Proteome of NDUFAF1 knockout versus wild-type human HEK293T cells

NDUFAF1 is a member of the mitochondrial complex I intermediate assembly (MCIA) complex, together with ECSIT, ACAD9 and TMEM126B. This complex helps build the membrane arm of complex I. HEK293T cells lacking NDUFAF1 were made with CRISPR-Cas9 and compared with the parental line.

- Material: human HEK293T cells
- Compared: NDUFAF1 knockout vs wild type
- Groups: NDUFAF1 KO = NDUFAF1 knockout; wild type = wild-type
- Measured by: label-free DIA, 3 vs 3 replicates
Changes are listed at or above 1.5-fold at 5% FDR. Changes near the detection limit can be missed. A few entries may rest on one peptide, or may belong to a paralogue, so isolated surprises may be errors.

Of 6188 proteins tested, 66 were higher and 66 lower in “NDUFAF1 KO” than in “wild type”.

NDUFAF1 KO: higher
- ANXA1 [P04083]	5.1x
- HMOX1 [P09601]	4.2x
- SIPA1L3 [O60292]	3.7x
- PCK2 [Q16822]	3.5x
- SELENOH [Q8IZQ5]	2.8x
- ALAS1 [P13196]	2.7x
- SYNJ2 [O15056]	2.3x
- TMEM177 [Q53S58]	2.3x
- CDC42EP1 [Q00587]	2.3x
- CASP10 [Q92851]	2.2x
- S100A10 [P60903]	2x
- LPCAT4 [Q643R3]	2x
- KDM2B [Q8NHM5]	1.9x
- SELENOF [O60613]	1.9x
- CNRIP1 [Q96F85]	1.9x
- GPX1 [P07203]	1.9x
- GSDME [O60443]	1.9x
- SDSL [Q96GA7]	1.9x
- TMBIM6 [P55061]	1.9x
- GOLM1 [Q8NBJ4]	1.8x
- EMP3 [P54852]	1.8x
- EIF2AK4 [Q9P2K8]	1.8x
- SULT1A1 [P50225]	1.8x
- CISD1 [Q9NZ45]	1.8x
- NEXN [Q0ZGT2]	1.8x
- HSPB1 [P04792]	1.8x
- CTH [P32929]	1.8x
- IVNS1ABP [Q9Y6Y0]	1.8x
- CRABP2 [P29373]	1.8x
- DHRS13 [Q6UX07]	1.8x
- ATF2 [P15336]	1.8x
- PLXNB2 [O15031]	1.7x
- ITGA4 [P13612]	1.7x
- FLNC [Q14315]	1.7x
- GPCPD1 [Q9NPB8]	1.7x
- VAMP8 [Q9BV40]	1.7x
- FAM98B [Q52LJ0]	1.7x
- RPS19BP1 [Q86WX3]	1.7x
- BPNT2 [Q9NX62]	1.7x
- ACY1 [Q03154]	1.7x
- ASMTL [O95671]	1.7x
- ALDH1L2 [Q3SY69]	1.7x
- TNFRSF10B [O14763]	1.6x
- SLC1A4 [P43007]	1.6x
- CHCHD2 [Q9Y6H1]	1.6x
- GOLIM4 [O00461]	1.6x
- SMTN [P53814]	1.6x
- DNAJC17 [Q9NVM6]	1.6x
- CPE [P16870]	1.6x
- AHNAK [Q09666]	1.6x
- ACSF2 [Q96CM8]	1.6x
- ASNS [P08243]	1.6x
- EPHA2 [P29317]	1.6x
- GLT8D1 [Q68CQ7]	1.6x
- GPX4 [P36969]	1.6x
- PSAT1 [Q9Y617]	1.6x
- ANXA2 [P07355]	1.5x
- IVD [P26440]	1.5x
- CRIP2 [P52943]	1.5x
- KHDRBS3 [O75525]	1.5x
- ASAH1 [Q13510]	1.5x
- ARSA [P15289]	1.5x
- PNKD [Q8N490]	1.5x
- HMGCL [P35914]	1.5x
- RMDN3 [Q96TC7]	1.5x
- TIMMDC1 [Q9NPL8]	1.5x

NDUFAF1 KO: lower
- ECSIT [Q9BQ95]	4.4x
- GNAZ [P19086]	3.8x
- NDUFA10 [O95299]	3.6x
- NDUFA9 [Q16795]	3.4x
- NDUFS5 [O43920]	3.1x
- CMTR2 [Q8IYT2]	3.1x
- EPHA7 [Q15375]	3x
- NDUFV1 [P49821]	3x
- NDUFS1 [P28331]	2.9x
- ETV3 [P41162]	2.7x
- NDUFV2 [P19404]	2.7x
- NDUFS6 [O75380]	2.6x
- ZNF644 [Q9H582]	2.6x
- LRR1 [Q96L50]	2.5x
- NDUFB4 [O95168]	2.4x
- DOCK4 [Q8N1I0]	2.2x
- E2F4 [Q16254]	2.1x
- NDUFA12 [Q9UI09]	2.1x
- NDUFB9 [Q9Y6M9]	2.1x
- AMOT [Q4VCS5]	2.1x
- NDUFV3 [P56181]	2.1x
- NDUFA2 [O43678]	2.1x
- MT-ND5 [P03915]	2.1x
- NCOA3 [Q9Y6Q9]	2.1x
- MTRF1L [Q9UGC7]	2x
- CHKA [P35790]	2x
- PLEKHA1 [Q9HB21]	1.9x
- GAS1 [P54826]	1.9x
- KDM8 [Q8N371]	1.9x
- MEA1 [Q16626]	1.9x
- CDCA7 [Q9BWT1]	1.8x
- MTRR [Q9UBK8]	1.8x
- METAP2 [P50579]	1.8x
- NDUFB7 [P17568]	1.8x
- CSPP1 [Q1MSJ5]	1.8x
- SYP [P08247]	1.8x
- RAB6B [Q9NRW1]	1.7x
- NSDHL [Q15738]	1.7x
- BRF1 [Q92994]	1.7x
- PGAP1 [Q75T13]	1.7x
- SLC1A3 [P43003]	1.7x
- C1orf122 [Q6ZSJ8]	1.7x
- WBP4 [O75554]	1.7x
- UBXN8 [O00124]	1.7x
- DLD [P09622]	1.7x
- FGFR2 [P21802]	1.6x
- C16orf87 [Q6PH81]	1.6x
- ZIC2 [O95409]	1.6x
- DGKA [P23743]	1.6x
- FMR1 [Q06787]	1.6x
- PRNP [P04156]	1.6x
- TDG [Q13569]	1.6x
- KGD4 [P82909]	1.6x
- CA2 [P00918]	1.5x
- GPAM [Q9HCL2]	1.5x
- GLMP [Q8WWB7]	1.5x
- MPP1 [Q00013]	1.5x
- HOXD13 [P35453]	1.5x
- RDH10 [Q8IZV5]	1.5x
- PCLAF [Q15004]	1.5x
- ZIC5 [Q96T25]	1.5x
- IRAK1 [P51617]	1.5x
- RNF167 [Q9H6Y7]	1.5x
- TMLHE [Q9NVH6]	1.5x
- NDUFS8 [O00217]	1.5x

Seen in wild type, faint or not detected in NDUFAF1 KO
- NDUFAF1 [Q9Y375]	3/3 replicates

ECSIT, a partner of NDUFAF1 in the MCIA complex, is among the largest decreases, alongside many complex I subunits from several modules. NDUFAF1 itself was detected only in wild-type cells. Heme oxygenase 1 and the heme-synthesis enzyme ALAS1 are among the rises.